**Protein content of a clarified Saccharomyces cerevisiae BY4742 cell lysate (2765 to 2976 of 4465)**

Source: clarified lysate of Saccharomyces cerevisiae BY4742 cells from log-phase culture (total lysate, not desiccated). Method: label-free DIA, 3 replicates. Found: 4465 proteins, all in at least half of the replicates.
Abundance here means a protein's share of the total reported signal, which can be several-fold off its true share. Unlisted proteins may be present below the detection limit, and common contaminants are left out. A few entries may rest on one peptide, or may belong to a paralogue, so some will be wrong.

| Rank | Gene name | Protein | Share (ppm) |
| --- | --- | --- | --- |
| 2765 | FOB1 | DNA replication fork-blocking protein FOB1 | 14 |
| 2766 | LCL2 | Long chronological lifespan protein 2 | 14 |
| 2767 | TRS23 | Trafficking protein particle complex subunit 23 | 14 |
| 2768 | CDC16 | Anaphase-promoting complex subunit CDC16 | 14 |
| 2769 | MSY1 | Tyrosine--tRNA ligase, mitochondrial | 14 |
| 2770 | COQ5 | 2-methoxy-6-polyprenyl-1,4-benzoquinol methylase, mitochondrial | 14 |
| 2771 | TFB3 | RNA polymerase II transcription factor B subunit 3 | 14 |
| 2772 | SSU72 | RNA polymerase II subunit A C-terminal domain phosphatase SSU72 | 14 |
| 2773 | RIT1 | tRNA A64-2'-O-ribosylphosphate transferase | 14 |
| 2774 | SGF73 | SAGA complex subunit SGF73 | 14 |
| 2775 | HAA1 | Transcriptional activator HAA1 | 14 |
| 2776 | CUS2 | Cold sensitive U2 snRNA suppressor 2 | 14 |
| 2777 | HOS4 | Protein HOS4 | 14 |
| 2778 | BDF2 | Bromodomain-containing factor 2 | 14 |
| 2779 | YIL161W | Uncharacterized protein YIL161W | 14 |
| 2780 | NUP192 | Nucleoporin NUP192 | 14 |
| 2781 | CWC2 | Pre-mRNA-splicing factor CWC2 | 14 |
| 2782 | AIR1 | Protein AIR1 | 14 |
| 2783 | FKH2 | Fork head protein homolog 2 | 14 |
| 2784 | STE4 | Guanine nucleotide-binding protein subunit beta | 14 |
| 2785 | SEA4 | SEH-associated protein 4 | 14 |
| 2786 | MRP2 | Small ribosomal subunit protein uS14m | 14 |
| 2787 | ATP7 | ATP synthase subunit d, mitochondrial | 14 |
| 2788 | BTS1 | Geranylgeranyl pyrophosphate synthase BTS1 | 14 |
| 2789 | FRE7 | Ferric/cupric reductase transmembrane component 7 | 14 |
| 2790 | CTM1 | Cytochrome c lysine N-methyltransferase 1 | 14 |
| 2791 | SNX4 | Sorting nexin-4 | 14 |
| 2792 | PTR2 | Peptide transporter PTR2 | 14 |
| 2793 | HXT2 | High-affinity glucose transporter HXT2 | 14 |
| 2794 | MEH1 | Protein MEH1 | 14 |
| 2795 | SEC8 | Exocyst complex component SEC8 | 14 |
| 2796 | CHS6 | Chitin biosynthesis protein CHS6 | 14 |
| 2797 | HST2 | NAD-dependent protein deacetylase HST2 | 14 |
| 2798 | RNY1 | Ribonuclease T2-like | 14 |
| 2799 | APL1 | AP-2 complex subunit beta | 14 |
| 2800 | MED7 | Mediator of RNA polymerase II transcription subunit 7 | 14 |
| 2801 | ALE1 | Lysophospholipid acyltransferase | 14 |
| 2802 | ATF2 | Alcohol O-acetyltransferase 2 | 14 |
| 2803 | SMC2 | Structural maintenance of chromosomes protein 2 | 14 |
| 2804 | YBR197C | Uncharacterized protein YBR197C | 14 |
| 2805 | TOR2 | Serine/threonine-protein kinase TOR2 | 14 |
| 2806 | YLR118C | Acyl-protein thioesterase 1 | 13 |
| 2807 | TRS33 | Trafficking protein particle complex subunit 33 | 13 |
| 2808 | RRT14 | Regulator of rDNA transcription protein 14 | 13 |
| 2809 | COG8 | Conserved oligomeric Golgi complex subunit 8 | 13 |
| 2810 | MLC2 | Myosin light chain 2 | 13 |
| 2811 | MRE11 | Double-strand break repair protein MRE11 | 13 |
| 2812 | ERO1 | Endoplasmic oxidoreductin-1 | 13 |
| 2813 | GRR1 | SCF E3 ubiquitin ligase complex F-box protein GRR1 | 13 |
| 2814 | OCH1 | Initiation-specific alpha-1,6-mannosyltransferase | 13 |
| 2815 | DCC1 | Sister chromatid cohesion protein DCC1 | 13 |
| 2816 | XYL2 | D-xylulose reductase | 13 |
| 2817 | YLL032C | KH domain-containing protein YLL032C | 13 |
| 2818 | UBC6 | Ubiquitin-conjugating enzyme E2 6 | 13 |
| 2819 | FAR1 | Cyclin-dependent kinase inhibitor FAR1 | 13 |
| 2820 | TAF7 | Transcription initiation factor TFIID subunit 7 | 13 |
| 2821 | CDC43 | Geranylgeranyl transferase type-1 subunit beta | 13 |
| 2822 | SIP5 | Protein SIP5 | 13 |
| 2823 | FMP46 | Putative redox protein FMP46, mitochondrial | 13 |
| 2824 | FZO1 | Mitofusin FZO1 | 13 |
| 2825 | SNT1 | Probable DNA-binding protein SNT1 | 13 |
| 2826 | ATG20 | Autophagy-related protein 20 | 13 |
| 2827 | RIB7 | 2,5-diamino-6-ribosylamino-4(3H)-pyrimidinone 5'-phosphate reductase | 13 |
| 2828 | BEM3 | GTPase-activating protein BEM3 | 13 |
| 2829 | DIB1 | Spliceosomal protein DIB1 | 13 |
| 2830 | UBX2 | UBX domain-containing protein 2 | 13 |
| 2831 | ATG26 | Sterol 3-beta-glucosyltransferase | 13 |
| 2832 | SRB5 | Mediator of RNA polymerase II transcription subunit 18 | 13 |
| 2833 | SUN4 | Probable secreted beta-glucosidase SUN4 | 13 |
| 2834 | SPC3 | Signal peptidase complex subunit 3 | 13 |
| 2835 | SLM1 | Phosphatidylinositol 4,5-bisphosphate-binding protein SLM1 | 13 |
| 2836 | ATG3 | Autophagy-related protein 3 | 13 |
| 2837 | RGA1 | Rho-type GTPase-activating protein 1 | 13 |
| 2838 | FAF1 | Protein FAF1 | 13 |
| 2839 | SED4 | Putative guanine nucleotide-exchange factor SED4 | 13 |
| 2840 | OCA2 | Tyrosine-protein phosphatase-like protein OCA2 | 13 |
| 2841 | FHL1 | Pre-rRNA-processing protein FHL1 | 13 |
| 2842 | ENT4 | Epsin-4 | 13 |
| 2843 | RSC1 | Chromatin structure-remodeling complex subunit RSC1 | 13 |
| 2844 | YBR287W | Uncharacterized transporter YBR287W | 13 |
| 2845 | LIP1 | Ceramide synthase subunit LIP1 | 13 |
| 2846 | PEX14 | Peroxisomal membrane protein PEX14 | 13 |
| 2847 | NMA2 | Nicotinamide/nicotinic acid mononucleotide adenylyltransferase 2 | 13 |
| 2848 | GYP1 | GTPase-activating protein GYP1 | 13 |
| 2849 | STR2 | Cystathionine gamma-synthase | 13 |
| 2850 | STE12 | Protein STE12 | 13 |
| 2851 | MSB2 | Signaling mucin MSB2 | 13 |
| 2852 | PEA2 | Protein PEA2 | 13 |
| 2853 | DAD2 | DASH complex subunit DAD2 | 13 |
| 2854 | CDD1 | Cytidine deaminase | 13 |
| 2855 | SEC12 | Guanine nucleotide-exchange factor SEC12 | 13 |
| 2856 | SUR7 | Protein SUR7 | 13 |
| 2857 | TMN2 | Transmembrane 9 superfamily member 2 | 13 |
| 2858 | SAP30 | Transcriptional regulatory protein SAP30 | 13 |
| 2859 | SSN3 | Meiotic mRNA stability protein kinase SSN3 | 13 |
| 2860 | YSF3 | RDS3 complex subunit 10 | 13 |
| 2861 | PRY1 | Protein PRY1 | 13 |
| 2862 | ATP11 | Protein ATP11, mitochondrial | 13 |
| 2863 | SLI1 | N-acetyltransferase SLI1 | 13 |
| 2864 | ATG8 | Autophagy-related protein 8 | 13 |
| 2865 | YER034W | Uncharacterized protein YER034W | 13 |
| 2866 | PRP3 | U4/U6 small nuclear ribonucleoprotein PRP3 | 13 |
| 2867 | APC1 | Anaphase-promoting complex subunit 1 | 13 |
| 2868 | HIT1 | Protein HIT1 | 13 |
| 2869 | PHO90 | Low-affinity phosphate transporter PHO90 | 13 |
| 2870 | CPR2 | Peptidyl-prolyl cis-trans isomerase B | 13 |
| 2871 | ISW2 | ISWI chromatin-remodeling complex ATPase ISW2 | 13 |
| 2872 | GEP3 | Genetic interactor of prohibitins 3, mitochondrial | 13 |
| 2873 | RTS3 | Protein phosphatase type 2A regulatory subunit RTS3 | 13 |
| 2874 | RAD9 | DNA repair protein RAD9 | 13 |
| 2875 | FYV6 | Protein FYV6 | 13 |
| 2876 | MRX12 | MIOREX complex component 12 | 13 |
| 2877 | RPL34A | Large ribosomal subunit protein eL34A | 13 |
| 2878 | YMR124W | Uncharacterized protein YMR124W | 13 |
| 2879 | ATE1 | Arginyl-tRNA--protein transferase 1 | 13 |
| 2880 | SDH6 | Succinate dehydrogenase assembly factor 1, mitochondrial | 13 |
| 2881 | CEF1 | Pre-mRNA-splicing factor CEF1 | 13 |
| 2882 | TOM5 | Mitochondrial import receptor subunit TOM5 | 13 |
| 2883 | ATP18 | ATP synthase subunit J, mitochondrial | 13 |
| 2884 | YBR238C | RNA-binding protein RMD9-like, mitochondrial | 13 |
| 2885 | UBP10 | Ubiquitin carboxyl-terminal hydrolase 10 | 13 |
| 2886 | ART5 | Arrestin-related trafficking adapter 5 | 13 |
| 2887 | DIP5 | Dicarboxylic amino acid permease | 12 |
| 2888 | YOR238W | Uncharacterized protein YOR238W | 12 |
| 2889 | ECM22 | Sterol regulatory element-binding protein ECM22 | 12 |
| 2890 | ULS1 | ATP-dependent helicase ULS1 | 12 |
| 2891 | ZIM17 | Mitochondrial protein import protein ZIM17 | 12 |
| 2892 | KIN3 | Serine/threonine-protein kinase KIN3 | 12 |
| 2893 | RHB1 | GTP-binding protein RHB1 | 12 |
| 2894 | INO80 | Chromatin-remodeling ATPase INO80 | 12 |
| 2895 | LOT5 | Protein LOT5 | 12 |
| 2896 | CTK2 | CTD kinase subunit beta | 12 |
| 2897 | TCA17 | TRAPP-associated protein TCA17 | 12 |
| 2898 | MGS1 | DNA-dependent ATPase MGS1 | 12 |
| 2899 | OPI10 | Protein OPI10 | 12 |
| 2900 | RIP1 | Cytochrome b-c1 complex subunit Rieske, mitochondrial | 12 |
| 2901 | EGH1 | Ergosteryl-beta-glucosidase | 12 |
| 2902 | CDC4 | Cell division control protein 4 | 12 |
| 2903 | STE13 | Dipeptidyl aminopeptidase A | 12 |
| 2904 | TES1 | Peroxisomal acyl-coenzyme A thioester hydrolase 1 | 12 |
| 2905 | TMT1 | Trans-aconitate 3-methyltransferase | 12 |
| 2906 | AST1 | Protein AST1 | 12 |
| 2907 | MRPL10 | Large ribosomal subunit protein uL15m | 12 |
| 2908 | SLM4 | Protein SLM4 | 12 |
| 2909 | RPH1 | DNA damage-responsive transcriptional repressor RPH1 | 12 |
| 2910 | HDA3 | HDA1 complex subunit 3 | 12 |
| 2911 | VAC7 | Vacuolar segregation protein 7 | 12 |
| 2912 | CBS2 | Cytochrome B translational activator CBS2 | 12 |
| 2913 | VTS1 | RNA-binding protein VTS1 | 12 |
| 2914 | LAC1 | Ceramide synthase LAC1 | 12 |
| 2915 | ISU1 | Iron sulfur cluster assembly protein 1, mitochondrial | 12 |
| 2916 | YDL073W | UPF0592 protein YDL073W | 12 |
| 2917 | SWI4 | Regulatory protein SWI4 | 12 |
| 2918 | MUM2 | Protein MUM2 | 12 |
| 2919 | KSP1 | Serine/threonine-protein kinase KSP1 | 12 |
| 2920 | LST8 | Target of rapamycin complex subunit LST8 | 12 |
| 2921 | CWC15 | Pre-mRNA-splicing factor CWC15 | 12 |
| 2922 | ORC6 | Origin recognition complex subunit 6 | 12 |
| 2923 | SKI7 | Superkiller protein 7 | 12 |
| 2924 | NSG2 | Protein NSG2 | 12 |
| 2925 | YAE1 | Protein YAE1 | 12 |
| 2926 | RMD9 | RNA-binding protein RMD9, mitochondrial | 12 |
| 2927 | GPA2 | Guanine nucleotide-binding protein alpha-2 subunit | 12 |
| 2928 | PFK26 | 6-phosphofructo-2-kinase 1 | 12 |
| 2929 | HOS3 | Histone deacetylase HOS3 | 12 |
| 2930 | GSC2 | 1,3-beta-glucan synthase component GSC2 | 12 |
| 2931 | ALG11 | GDP-Man:Man(3)GlcNAc(2)-PP-Dol alpha-1,2-mannosyltransferase | 12 |
| 2932 | FRQ1 | Calcium-binding protein NCS-1 | 12 |
| 2933 | ISU2 | Iron sulfur cluster assembly protein 2, mitochondrial | 12 |
| 2934 | PEX1 | Peroxisomal ATPase PEX1 | 12 |
| 2935 | YME1 | Mitochondrial inner membrane i-AAA protease supercomplex subunit YME1 | 12 |
| 2936 | MSL1 | U2 small nuclear ribonucleoprotein B'' | 12 |
| 2937 | LSM3 | LSM complex subunit LSM3 | 12 |
| 2938 | ADP1 | Probable ATP-dependent permease | 12 |
| 2939 | ORC2 | Origin recognition complex subunit 2 | 12 |
| 2940 | SIP2 | SNF1 protein kinase subunit beta-2 | 12 |
| 2941 | DOS2 | Protein DOS2 | 12 |
| 2942 | KSS1 | Mitogen-activated protein kinase KSS1 | 12 |
| 2943 | RTG3 | Retrograde regulation protein 3 | 12 |
| 2944 | GNT1 | Glucose N-acetyltransferase 1 | 12 |
| 2945 | PEP3 | Vacuolar membrane protein PEP3 | 12 |
| 2946 | MSG5 | Tyrosine-protein phosphatase MSG5 | 12 |
| 2947 | TMA23 | Protein TMA23 | 12 |
| 2948 | DCR2 | Phosphatase DCR2 | 12 |
| 2949 | MRPL6 | Large ribosomal subunit protein uL6m | 12 |
| 2950 | PET10 | Protein PET10 | 12 |
| 2951 | DML1 | Protein DML1 | 12 |
| 2952 | ARP8 | Actin-like protein ARP8 | 12 |
| 2953 | NCA2 | Nuclear control of ATPase protein 2 | 12 |
| 2954 | DUS4 | tRNA-dihydrouridine(20a/20b) synthase [NAD(P)+] | 12 |
| 2955 | GLG2 | Glycogenin-2 | 12 |
| 2956 | PAM16 | Mitochondrial import inner membrane translocase subunit TIM16 | 12 |
| 2957 | BET2 | Geranylgeranyl transferase type-2 subunit beta | 12 |
| 2958 | RAX2 | Bud site selection protein RAX2 | 12 |
| 2959 | NTR2 | Pre-mRNA-splicing factor NTR2 | 12 |
| 2960 | MIL1 | Probable lipase MIL1 | 12 |
| 2961 | MHT1 | Homocysteine S-methyltransferase 1 | 12 |
| 2962 | CTO1 | Cold tolerance protein 1 | 12 |
| 2963 | LCB1 | Serine palmitoyltransferase 1 | 12 |
| 2964 | RSM28 | Small ribosomal subunit protein mS46 | 12 |
| 2965 | NYV1 | Vacuolar v-SNARE NYV1 | 12 |
| 2966 | HFD1 | Fatty aldehyde dehydrogenase HFD1 | 12 |
| 2967 | YAP3 | AP-1-like transcription factor YAP3 | 12 |
| 2968 | KIP3 | Kinesin-like protein KIP3 | 12 |
| 2969 | PSD2 | Phosphatidylserine decarboxylase proenzyme 2 | 12 |
| 2970 | PRP46 | Pre-mRNA-splicing factor PRP46 | 12 |
| 2971 | TAH1 | TPR repeat-containing protein associated with Hsp90 | 12 |
| 2972 | UBP12 | Ubiquitin carboxyl-terminal hydrolase 12 | 12 |
| 2973 | YKL063C | Uncharacterized protein YKL063C | 12 |
| 2974 | OXR1 | Oxidation resistance protein 1 | 12 |
| 2975 | TFS1 | Carboxypeptidase Y inhibitor | 12 |
| 2976 | MSH3 | DNA mismatch repair protein MSH3 | 12 |